## Tc00.1047053508799.190 (RNA-binding protein), Trypanosoma cruzi

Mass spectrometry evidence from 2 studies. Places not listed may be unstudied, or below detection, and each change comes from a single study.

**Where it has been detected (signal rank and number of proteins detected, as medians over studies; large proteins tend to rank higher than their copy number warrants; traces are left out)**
• epimastigotes | no. 1200 of 7500 (1 study)
• amastigotes | no. 1200 of 4700 (1 study)
• cultured cells | no. 950 of 1900 (1 study)
• trypomastigotes | no. 1300 of 3400 (1 study)
• cultured cells | no. 1100 of 1900 (1 study)